Lysine ubiquitination sites in human meningeal cells after TRAF7 knockdown

TRAF7 is an E3 ubiquitin ligase that is mutated in about a quarter of meningiomas, the most common primary brain tumours. Cultured human meningeal cells derived from primary cells were given a short hairpin RNA against TRAF7 or a control hairpin against GFP. Ubiquitinated lysines were mapped by enriching the glycine-glycine remnant that trypsin leaves on modified lysines, using an antibody, and measuring the peptides by mass spectrometry.

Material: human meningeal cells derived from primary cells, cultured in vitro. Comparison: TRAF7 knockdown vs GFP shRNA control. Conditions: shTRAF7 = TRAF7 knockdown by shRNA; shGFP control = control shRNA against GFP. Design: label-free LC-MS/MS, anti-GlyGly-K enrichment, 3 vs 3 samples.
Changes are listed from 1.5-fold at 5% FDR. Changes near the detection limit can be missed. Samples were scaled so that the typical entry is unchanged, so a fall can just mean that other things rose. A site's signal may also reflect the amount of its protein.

Of 2252 ubiquitination (GlyGly-lysine) sites compared, 27 were higher and 29 lower in “shTRAF7” than in “shGFP control”.

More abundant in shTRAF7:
Cystine/glutamate transporter (SLC7A11 K4) [Q9UPY5]: 10×; Syndecan-2 (SDC2 K193) [P34741]: 5.7×; Eukaryotic translation initiation factor 1 (EIF1 K91) [P41567]: 5.3×; Cystine/glutamate transporter (SLC7A11 K12) [Q9UPY5]: 5.1×; UV excision repair protein RAD23 homolog A (RAD23A K78) [P54725]: 4.7×; Neutral amino acid transporter A (SLC1A4 K501) [P43007]: 4.2×; Serpin H1 (SERPINH1 K39) [P50454]: 4×; PEST proteolytic signal-containing nuclear protein (PCNP K82) [Q8WW12]: 3.6×; 26S proteasome regulatory subunit 10B (PSMC6 K274) [P62333]: 3.4×; Large ribosomal subunit protein uL22 (RPL17 K13) [P18621]: 3.1×; Solute carrier family 2, facilitated glucose transporter member 1 (SLC2A1 K245) [P11166]: 3.1×; Band 4.1-like protein 2 (EPB41L2 K270) [O43491]: 3.1×; Serine dehydratase-like (SDSL K227) [Q96GA7]: 3×; 26S proteasome regulatory subunit 10B (PSMC6 K197) [P62333]: 2.9×; Caveolae-associated protein 2 (CAVIN2 K10) [O95810]: 2.9×; Protein mono-ADP-ribosyltransferase PARP12 (PARP12 K289) [Q9H0J9]: 2.8×; Heterogeneous nuclear ribonucleoprotein A1 (HNRNPA1 K350) [P09651]: 2.7×; Guanine nucleotide-binding protein G(I)/G(S)/G(O) subunit gamma-5 (GNG5 K36) [P63218]: 2.7×.
UDP-N-acetylglucosamine--peptide N-acetylglucosaminyltransferase 110 kDa subunit (OGT K717) [O15294]: 2.7×; Amino acid transporter heavy chain SLC3A2 (SLC3A2 K140) [P08195]: 2.7×; Glycine--tRNA ligase (GARS1 K99) [P41250]: 2.6×; Neutral amino acid transporter A (SLC1A4 K528) [P43007]: 2.5×; Cyclin-dependent kinase 6 (CDK6 K3) [Q00534]: 2.5×; 26S proteasome non-ATPase regulatory subunit 8 (PSMD8 K111) [P48556]: 2.5×; 2'-5'-oligoadenylate synthase 2 (OAS2 K433 and/or K440) [P29728]: 2.4×; Cadherin-2 (CDH2 K756) [P19022]: 2.3×; Myelin regulatory factor (MYRF K749) [Q9Y2G1]: 2.1×.

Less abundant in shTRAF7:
Sodium-dependent phosphate transporter 1 (SLC20A1 K286) [Q8WUM9]: 5.5×; Sodium-dependent phosphate transporter 1 (SLC20A1 K399) [Q8WUM9]: 4.4×; Cytosolic acyl coenzyme A thioester hydrolase (ACOT7 K369) [O00154]: 4.2×; Acyl-CoA 6-desaturase (FADS2 K417) [O95864]: 3.8×; Long-chain-fatty-acid--CoA ligase 4 (ACSL4 K621) [O60488]: 3.6×; Sodium-dependent phosphate transporter 1 (SLC20A1 K394) [Q8WUM9]: 3.5×; Long-chain-fatty-acid--CoA ligase 4 (ACSL4 K702) [O60488]: 3.5×; Utrophin (UTRN K2684) [P46939]: 3.4×; Sodium-dependent phosphate transporter 1 (SLC20A1 K441) [Q8WUM9]: 3.3×; Lupus La protein (SSB K328) [P05455]: 3.3×; S-adenosylmethionine synthase isoform type-2 (MAT2A K351) [P31153]: 3.2×; Acyl-CoA 6-desaturase (FADS2 K409) [O95864]: 3×.
Casein kinase II subunit beta (CSNK2B K177) [P67870]: 3×; Gap junction alpha-1 protein (GJA1 K258) [P17302]: 3×; Long-chain-fatty-acid--CoA ligase 4 (ACSL4 K661) [O60488]: 2.9×; Long-chain-fatty-acid--CoA ligase 4 (ACSL4 K401) [O60488]: 2.9×; Glucose-6-phosphate exchanger SLC37A2 (SLC37A2 K274) [Q8TED4]: 2.9×; Gap junction alpha-1 protein (GJA1 K264) [P17302]: 2.8×; Gap junction alpha-1 protein (GJA1 K136) [P17302]: 2.8×; Platelet-derived growth factor receptor beta (PDGFRB K707) [P09619]: 2.6×; Ubiquitin-like modifier-activating enzyme 1 (UBA1 K68) [P22314]: 2.6×; Protein S100-A13 (S100A13 K61) [Q99584]: 2.5×; CDK5 regulatory subunit-associated protein 3 (CDK5RAP3 K166) [Q96JB5]: 2.4×; Peptidyl-prolyl cis-trans isomerase FKBP5 (FKBP5 K385) [Q13451]: 2.4×.
Coatomer subunit alpha (COPA K441) [P53621]: 2.3×; BAG family molecular chaperone regulator 2 (BAG2 K9) [O95816]: 2.3×; Protocadherin-7 (PCDH7 K917) [O60245]: 2.3×; Gap junction alpha-1 protein (GJA1 K243) [P17302]: 2.3×; Interferon-induced transmembrane protein 1 (IFITM1 K3) [P13164]: 2.2×.

Sites with more signal after knockdown fall on several nutrient transporters (SLC7A11 at two lysines, SLC1A4, SLC3A2, SLC2A1) and on proteasome regulatory subunits (PSMC6, PSMD8). Sites with less signal cluster on a few proteins, each hit at several lysines: the phosphate transporter SLC20A1, the fatty-acid enzymes ACSL4 and FADS2, and connexin 43 (GJA1). Remnant-peptide signal was not corrected for protein amount, so a change can come from the protein's level as well as its ubiquitination, and effects of a single hairpin may include off-target ones.